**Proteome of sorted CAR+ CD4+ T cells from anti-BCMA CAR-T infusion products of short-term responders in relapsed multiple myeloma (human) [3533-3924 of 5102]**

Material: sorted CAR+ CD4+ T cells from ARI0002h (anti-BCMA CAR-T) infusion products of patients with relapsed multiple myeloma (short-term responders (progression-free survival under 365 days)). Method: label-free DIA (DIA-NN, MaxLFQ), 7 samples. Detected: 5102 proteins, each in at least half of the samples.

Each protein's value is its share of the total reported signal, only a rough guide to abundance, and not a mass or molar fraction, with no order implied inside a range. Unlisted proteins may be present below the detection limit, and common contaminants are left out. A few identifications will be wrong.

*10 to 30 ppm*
gene,protein name
A1BG,Alpha-1B-glycoprotein
AAMP,Angio-associated migratory cell protein
AARSD1,Alanyl-tRNA editing protein Aarsd1
ABCF3,ATP-binding cassette sub-family F member 3
ABHD17A,Alpha/beta hydrolase domain-containing protein 17A
ACTR1B,Beta-centractin
ADO,2-aminoethanethiol dioxygenase
AGFG1,Arf-GAP domain and FG repeat-containing protein 1
AGO2,Protein argonaute-2
AGPAT5,1-acyl-sn-glycerol-3-phosphate acyltransferase epsilon
AKNA,Microtubule organization protein AKNA
ALCAM,CD166 antigen
ALDH5A1,"Succinate-semialdehyde dehydrogenase, mitochondrial"
ALG9,"Alpha-1,2-mannosyltransferase ALG9"
ANKLE2,Ankyrin repeat and LEM domain-containing protein 2
ANKRD13A,Ankyrin repeat domain-containing protein 13A
APIP,Methylthioribulose-1-phosphate dehydratase
APOBR,Apolipoprotein B receptor
APOD,Apolipoprotein D
ARFGAP2,ADP-ribosylation factor GTPase-activating protein 2
ARFIP2,Arfaptin-2
ARG1,Arginase-1
ARHGAP18,Rho GTPase-activating protein 18
ARID3A,AT-rich interactive domain-containing protein 3A
ARMC8,Armadillo repeat-containing protein 8
ARRDC1,Arrestin domain-containing protein 1
ASCC3,Activating signal cointegrator 1 complex subunit 3
ATP11B,Phospholipid-transporting ATPase IF
ATPAF2,ATP synthase mitochondrial F1 complex assembly factor 2
ATXN3,Ataxin-3
AURKA,Aurora kinase A
BATF3,Basic leucine zipper transcriptional factor ATF-like 3
BCKDK,Branched-chain alpha-ketoacid dehydrogenase kinase
BCL11B,B-cell lymphoma/leukemia 11B
BCR,Breakpoint cluster region protein
BRD1,Bromodomain-containing protein 1
BRD4,Bromodomain-containing protein 4
BTN2A1,Butyrophilin subfamily 2 member A1
BUD13,BUD13 homolog
BUD23,18S rRNA (guanine-N(7))-methyltransferase
C11orf68,UPF0696 protein C11orf68
C2CD2L,Phospholipid transfer protein C2CD2L
C8orf82,UPF0598 protein C8orf82
CAMK2G,Calcium/calmodulin-dependent protein kinase type II subunit gamma
CAPN7,Calpain-7
CARHSP1,Calcium-regulated heat-stable protein 1
CARMIL2,"Capping protein, Arp2/3 and myosin-I linker protein 2"
CBX8,Chromobox protein homolog 8
CCDC127,Coiled-coil domain-containing protein 127
CCDC25,Coiled-coil domain-containing protein 25
CCDC86,Coiled-coil domain-containing protein 86
CCDC88B,Coiled-coil domain-containing protein 88B
CCNA2,Cyclin-A2
CCNT1,Cyclin-T1
CD7,T-cell antigen CD7
CD70,CD70 antigen
CD9,CD9 antigen
CDC123,Translation initiation factor eIF2 assembly protein
CDC45,Cell division control protein 45 homolog
CDCA7,Cell division cycle-associated protein 7
CEND1,Cell cycle exit and neuronal differentiation protein 1
CENPI,Centromere protein I
CERS5,Ceramide synthase 5
CERT1,Ceramide transfer protein
CHD3,Chromodomain-helicase-DNA-binding protein 3
CHD8,Chromodomain-helicase-DNA-binding protein 8
CHMP1B,Charged multivesicular body protein 1b
CHPT1,Cholinephosphotransferase 1
CIAO2A,Cytosolic iron-sulfur assembly component 2A
CLASP2,CLIP-associating protein 2
CLCN7,H(+)/Cl(-) exchange transporter 7
CNOT7,CCR4-NOT transcription complex subunit 7
CNPY2,Protein canopy homolog 2
COG4,Conserved oligomeric Golgi complex subunit 4
COMTD1,Catechol O-methyltransferase domain-containing protein 1
COPS7B,COP9 signalosome complex subunit 7b
COQ5,"2-methoxy-6-polyprenyl-1,4-benzoquinol methylase, mitochondrial"
CORO1B,Coronin-1B
CORO2A,Coronin-2A
CPSF4,Cleavage and polyadenylation specificity factor subunit 4
CRTAP,Cartilage-associated protein
CTSW,Cathepsin W
CUTC,Copper homeostasis protein cutC homolog
DBR1,Lariat debranching enzyme
DCAF13,DDB1- and CUL4-associated factor 13
DCTN5,Dynactin subunit 5
DENND10P1/DENND10,Putative DENN domain-containing protein 10 B
DHX33,ATP-dependent RNA helicase DHX33
DHX35,Probable ATP-dependent RNA helicase DHX35
DNAJC16,DnaJ homolog subfamily C member 16
DNAJC17,DnaJ homolog subfamily C member 17
DNAJC30,"DnaJ homolog subfamily C member 30, mitochondrial"
DNTTIP2,Deoxynucleotidyltransferase terminal-interacting protein 2
EFR3A,Protein EFR3 homolog A
ELL,RNA polymerase II elongation factor ELL
ELP2,Elongator complex protein 2
ERGIC2,Endoplasmic reticulum-Golgi intermediate compartment protein 2
ERI3,ERI1 exoribonuclease 3
FADS1,Acyl-CoA (8-3)-desaturase
FAM91A1,Protein FAM91A1
FANCD2,Fanconi anemia group D2 protein
FBXO6,F-box only protein 6
FCHO1,F-BAR domain only protein 1
FCHSD1,F-BAR and double SH3 domains protein 1
FILIP1,Filamin-A-interacting protein 1
FIP1L1,Pre-mRNA 3'-end-processing factor FIP1
FKBP15,FK506-binding protein 15
FOXK2,Forkhead box protein K2
FRYL,Protein furry homolog-like
FUT7,"Alpha-(1,3)-fucosyltransferase 7"
GALE,UDP-glucose 4-epimerase
GEMIN5,Gem-associated protein 5
GFER,FAD-linked sulfhydryl oxidase ALR
GHDC,GH3 domain-containing protein
GIGYF2,GRB10-interacting GYF protein 2
GIMAP6,GTPase IMAP family member 6
GINS2,DNA replication complex GINS protein PSF2
GLE1,mRNA export factor GLE1
GLTP,Glycolipid transfer protein
GM2A,Ganglioside GM2 activator
GNL1,Guanine nucleotide-binding protein-like 1
GOLGB1,Golgin subfamily B member 1
GOPC,Golgi-associated PDZ and coiled-coil motif-containing protein
GORASP2,Golgi reassembly-stacking protein 2
GPAT3,Glycerol-3-phosphate acyltransferase 3
GRK6,G protein-coupled receptor kinase 6
GSDMA,Gasdermin-A
GTF2E1,General transcription factor IIE subunit 1
GTF3C1,General transcription factor 3C polypeptide 1
HACL1,2-hydroxyacyl-CoA lyase 1
HAUS5,HAUS augmin-like complex subunit 5
HAX1,HCLS1-associated protein X-1
HDAC3,Histone deacetylase 3
HEATR5B,HEAT repeat-containing protein 5B
HMGN4,High mobility group nucleosome-binding domain-containing protein 4
HOOK3,Protein Hook homolog 3
HPS3,BLOC-2 complex member HPS3
HSPA2,Heat shock-related 70 kDa protein 2
HTT,Huntingtin
ICAM2,Intercellular adhesion molecule 2
IKBIP,Inhibitor of nuclear factor kappa-B kinase-interacting protein
IKZF4,Zinc finger protein Eos
IL2RA,Interleukin-2 receptor subunit alpha
INCENP,Inner centromere protein
INPP1,Inositol polyphosphate 1-phosphatase
INPP4A,Inositol polyphosphate-4-phosphatase type I A
INTS1,Integrator complex subunit 1
IRGQ,Immunity-related GTPase family Q protein
ISG20,Interferon-stimulated gene 20 kDa protein
ITGA5,Integrin alpha-5
ITPR3,"Inositol 1,4,5-trisphosphate-gated calcium channel ITPR3"
JADE2,E3 ubiquitin-protein ligase Jade-2
JAK1,Tyrosine-protein kinase JAK1
JMJD6,Bifunctional arginine demethylase and lysyl-hydroxylase JMJD6
JUP,Junction plakoglobin
KAT8,Histone acetyltransferase KAT8
KCTD10,BTB/POZ domain-containing adapter for CUL3-mediated RhoA degradation protein 3
KCTD5,BTB/POZ domain-containing protein KCTD5
KDM5C,Lysine-specific demethylase 5C
KIAA1143,Uncharacterized protein KIAA1143
KIF4A,Chromosome-associated kinesin KIF4A
KIFBP,KIF-binding protein
KIN,DNA/RNA-binding protein KIN17
KRAS,GTPase KRas
KRI1,Protein KRI1 homolog
KXD1,KxDL motif-containing protein 1
LAG3,Lymphocyte activation gene 3 protein
LAT,Linker for activation of T-cells family member 1
LCMT1,Leucine carboxyl methyltransferase 1
LGALS8,Galectin-8
LIME1,Lck-interacting transmembrane adapter 1
LIN7C,Protein lin-7 homolog C
LMAN2L,VIP36-like protein
LRPAP1,Alpha-2-macroglobulin receptor-associated protein
LRWD1,Leucine-rich repeat and WD repeat-containing protein 1
LUC7L,Putative RNA-binding protein Luc7-like 1
LY75,Lymphocyte antigen 75
LYRM4,LYR motif-containing protein 4
LYRM7,Complex III assembly factor LYRM7
LYSMD2,LysM and putative peptidoglycan-binding domain-containing protein 2
MAK16,Protein MAK16 homolog
MAN1A2,"Mannosyl-oligosaccharide 1,2-alpha-mannosidase IB"
MAP4K2,Mitogen-activated protein kinase kinase kinase kinase 2
MAP7D1,MAP7 domain-containing protein 1
MARK2,Serine/threonine-protein kinase MARK2
MARS2,"Methionine--tRNA ligase, mitochondrial"
MEAK7,MTOR-associated protein MEAK7
MED14,Mediator of RNA polymerase II transcription subunit 14
MED16,Mediator of RNA polymerase II transcription subunit 16
MED18,Mediator of RNA polymerase II transcription subunit 18
MED24,Mediator of RNA polymerase II transcription subunit 24
MED31,Mediator of RNA polymerase II transcription subunit 31
MED6,Mediator of RNA polymerase II transcription subunit 6
METTL26,Methyltransferase-like 26
METTL3,N(6)-adenosine-methyltransferase catalytic subunit METTL3
MFN2,Mitofusin-2
MFSD1,Lysosomal dipeptide transporter MFSD1
MFSD6,Major facilitator superfamily domain-containing protein 6
MIF4GD,MIF4G domain-containing protein
MITD1,MIT domain-containing protein 1
MORC3,MORC family CW-type zinc finger protein 3
MOSPD2,Motile sperm domain-containing protein 2
MRPL14,Large ribosomal subunit protein uL14m
MRPL48,Large ribosomal subunit protein mL48
MRPL50,Large ribosomal subunit protein mL50
MTG1,Mitochondrial ribosome-associated GTPase 1
MTMR1,Phosphatidylinositol-3-phosphate phosphatase MTMR1
MTMR6,"Phosphatidylinositol-3,5-bisphosphate 3-phosphatase MTMR6"
MTR,Methionine synthase
MTX3,Metaxin-3
NAT14,Probable N-acetyltransferase 14
NCAPD3,Condensin-2 complex subunit D3
NCAPH2,Condensin-2 complex subunit H2
NDE1,Nuclear distribution protein nudE homolog 1
NEDD1,Protein NEDD1
NELFA,Negative elongation factor A
NFYB,Nuclear transcription factor Y subunit beta
NHLRC2,NHL repeat-containing protein 2
NIN,Ninein
NME6,Nucleoside diphosphate kinase 6
NME7,Nucleoside diphosphate kinase homolog 7
NOMO3/NOMO2,BOS complex subunit NOMO3
NR3C1,Glucocorticoid receptor
NSMCE4A,Non-structural maintenance of chromosomes element 4 homolog A
NUB1,NEDD8 ultimate buster 1
NUDT4,Diphosphoinositol polyphosphate phosphohydrolase 2
ORC1,Origin recognition complex subunit 1
ORC3,Origin recognition complex subunit 3
OXSM,"3-oxoacyl-[acyl-carrier-protein] synthase, mitochondrial"
PANK2,"Pantothenate kinase 2, mitochondrial"
PAXBP1,PAX3- and PAX7-binding protein 1
PC,"Pyruvate carboxylase, mitochondrial"
PCIF1,mRNA (2'-O-methyladenosine-N(6)-)-methyltransferase
PCLAF,PCNA-associated factor
PDCD6,Programmed cell death protein 6
PDK1,"[Pyruvate dehydrogenase (acetyl-transferring)] kinase isozyme 1, mitochondrial"
PDPK1,3-phosphoinositide-dependent protein kinase 1
PDXDC1,Pyridoxal-dependent decarboxylase domain-containing protein 1
PDXK,Pyridoxal kinase
PHAX,Phosphorylated adapter RNA export protein
PHF14,PHD finger protein 14
PHF20L1,PHD finger protein 20-like protein 1
PI4K2A,Phosphatidylinositol 4-kinase type 2-alpha
PIGK,GPI-anchor transamidase
PIH1D1,PIH1 domain-containing protein 1
PIK3C3,Phosphatidylinositol 3-kinase catalytic subunit type 3
PIP4P1,"Type 1 phosphatidylinositol 4,5-bisphosphate 4-phosphatase"
PLEKHA2,Pleckstrin homology domain-containing family A member 2
POLG,DNA polymerase subunit gamma-1
PPIG,Peptidyl-prolyl cis-trans isomerase G
PPIL2,RING-type E3 ubiquitin-protein ligase PPIL2
PPIP5K2,Inositol hexakisphosphate and diphosphoinositol-pentakisphosphate kinase 2
PPP1R21,Protein phosphatase 1 regulatory subunit 21
PPP2R5E,Serine/threonine-protein phosphatase 2A 56 kDa regulatory subunit epsilon isoform
PRORP,Mitochondrial ribonuclease P catalytic subunit
PSME3IP1,PSME3-interacting protein
PTGR3,Prostaglandin reductase 3
QKI,KH domain-containing RNA-binding protein QKI
RAB22A,Ras-related protein Rab-22A
RANBP10,Ran-binding protein 10
RANBP9,Ran-binding protein 9
RASA1,Ras GTPase-activating protein 1
RASA3,Ras GTPase-activating protein 3
RASGRP2,RAS guanyl-releasing protein 2
RBCK1,RanBP-type and C3HC4-type zinc finger-containing protein 1
RBL2,Retinoblastoma-like protein 2
RBM12B,RNA-binding protein 12B
RBM34,RNA-binding protein 34
RBM5,RNA-binding protein 5
RCC1L,RCC1-like G exchanging factor-like protein
RDH13,Retinol dehydrogenase 13
REEP3,Receptor expression-enhancing protein 3
REEP4,Receptor expression-enhancing protein 4
RFLNB,Refilin-B
RFX1,MHC class II regulatory factor RFX1
RHOT1,Mitochondrial Rho GTPase 1
RIGI,Antiviral innate immune response receptor RIG-I
RIPK1,Receptor-interacting serine/threonine-protein kinase 1
RNF149,E3 ubiquitin-protein ligase RNF149
RNGTT,mRNA-capping enzyme
RPUSD3,Mitochondrial mRNA pseudouridine synthase RPUSD3
RRP15,RRP15-like protein
SAMD9L,Sterile alpha motif domain-containing protein 9-like
SCAF11,Protein SCAF11
SCAMP1,Secretory carrier-associated membrane protein 1
SCARB2,Lysosome membrane protein 2
SCLY,Selenocysteine lyase
SDR39U1,Epimerase family protein SDR39U1
SEC22A,Vesicle-trafficking protein SEC22a
SEC23IP,SEC23-interacting protein
SELENOH,Selenoprotein H
SEPTIN8,Septin-8
SERF2,Small EDRK-rich factor 2
SERPINA3,Alpha-1-antichymotrypsin
SGF29,SAGA-associated factor 29
SH2D2A,SH2 domain-containing protein 2A
SIGIRR,Single Ig IL-1-related receptor
SKIC2,Superkiller complex protein 2
SLC12A7,Solute carrier family 12 member 7
SLC20A1,Sodium-dependent phosphate transporter 1
SLC38A10,Solute carrier family 38 member 10
SLC39A14,Metal cation symporter ZIP14
SLC4A2,Anion exchange protein 2
SLC7A6,Y+L amino acid transporter 2
SLMAP,Sarcolemmal membrane-associated protein
SMC1B,Structural maintenance of chromosomes protein 1B
SMIM20,Small integral membrane protein 20
SNF8,Vacuolar-sorting protein SNF8
SNTB1,Beta-1-syntrophin
SP1,Transcription factor Sp1
SPAG7,Sperm-associated antigen 7
SPC25,Kinetochore protein Spc25
SPRYD4,SPRY domain-containing protein 4
SREK1,Splicing regulatory glutamine/lysine-rich protein 1
SRPK2,SRSF protein kinase 2
SSBP3,Single-stranded DNA-binding protein 3
STAMBP,STAM-binding protein
STRN3,Striatin-3
STRN4,Striatin-4
STUB1,E3 ubiquitin-protein ligase CHIP
STX16,Syntaxin-16
STX18,Syntaxin-18
SUDS3,Sin3 histone deacetylase corepressor complex component SDS3
SYTL1,Synaptotagmin-like protein 1
TACC1,Transforming acidic coiled-coil-containing protein 1
TAF12,Transcription initiation factor TFIID subunit 12
TAF6L,TAF6-like RNA polymerase II p300/CBP-associated factor-associated factor 65 kDa subunit 6L
TAOK3,Serine/threonine-protein kinase TAO3
TAPT1,Transmembrane anterior posterior transformation protein 1 homolog
TBCE,Tubulin-specific chaperone E
TBP,TATA-box-binding protein
TDP1,Tyrosyl-DNA phosphodiesterase 1
TDP2,Tyrosyl-DNA phosphodiesterase 2
TFB2M,"Dimethyladenosine transferase 2, mitochondrial"
THUMPD3,tRNA (guanine(6)-N(2))-methyltransferase THUMP3
TIMM10,Mitochondrial import inner membrane translocase subunit Tim10
TIMM21,Mitochondrial import inner membrane translocase subunit Tim21
TIMM29,Mitochondrial import inner membrane translocase subunit Tim29
TMEM104,Transmembrane protein 104
TMEM135,Transmembrane protein 135
TMEM179B,Transmembrane protein 179B
TMEM201,Transmembrane protein 201
TNFAIP3,Tumor necrosis factor alpha-induced protein 3
TNFAIP8L2,Tumor necrosis factor alpha-induced protein 8-like protein 2
TNFRSF9,Tumor necrosis factor receptor superfamily member 9
TNPO2,Transportin-2
TOP3A,DNA topoisomerase 3-alpha
TPD52,Tumor protein D52
TPMT,Thiopurine S-methyltransferase
TRAPPC12,Trafficking protein particle complex subunit 12
TRIM32,E3 ubiquitin-protein ligase TRIM32
TRIM38,E3 ubiquitin-protein ligase TRIM38
TRIM56,E3 ubiquitin-protein ligase TRIM56
TRIP10,Cdc42-interacting protein 4
TRUB1,Pseudouridylate synthase TRUB1
TSPAN14,Tetraspanin-14
TTC19,"Tetratricopeptide repeat protein 19, mitochondrial"
TTC39C,Tetratricopeptide repeat protein 39C
TUT7,Terminal uridylyltransferase 7
TWF1,Twinfilin-1
TXNDC15,Thioredoxin domain-containing protein 15
UBE2E1,Ubiquitin-conjugating enzyme E2 E1
UBE2J1,Ubiquitin-conjugating enzyme E2 J1
UBR5,E3 ubiquitin-protein ligase UBR5
UBXN7,UBX domain-containing protein 7
UCK2,Uridine-cytidine kinase 2
UPF2,Regulator of nonsense transcripts 2
UQCC3,Ubiquinol-cytochrome-c reductase complex assembly factor 3
URB1,Nucleolar pre-ribosomal-associated protein 1
USP3,Ubiquitin carboxyl-terminal hydrolase 3
USP4,Ubiquitin carboxyl-terminal hydrolase 4
USP48,Ubiquitin carboxyl-terminal hydrolase 48
VARS2,"Valine--tRNA ligase, mitochondrial"
VKORC1L1,Vitamin K epoxide reductase complex subunit 1-like protein 1
VRK3,Serine/threonine-protein kinase VRK3
WASHC4,WASH complex subunit 4
WASHC5,WASH complex subunit 5
WDR11,WD repeat-containing protein 11
WDR48,WD repeat-containing protein 48
WDR70,WD repeat-containing protein 70
WDR91,WD repeat-containing protein 91
WIZ,Protein Wiz
XPO4,Exportin-4
XRCC4,DNA repair protein XRCC4
ZC3H4,Zinc finger CCCH domain-containing protein 4
ZC3H7B,Zinc finger CCCH domain-containing protein 7B
ZCRB1,Zinc finger CCHC-type and RNA-binding motif-containing protein 1
ZMYND8,MYND-type zinc finger-containing chromatin reader ZMYND8
ZNF622,Cytoplasmic 60S subunit biogenesis factor ZNF622
ZNF644,Zinc finger protein 644
ZNF706,Zinc finger protein 706
ZZEF1,Zinc finger ZZ-type and EF-hand domain-containing protein 1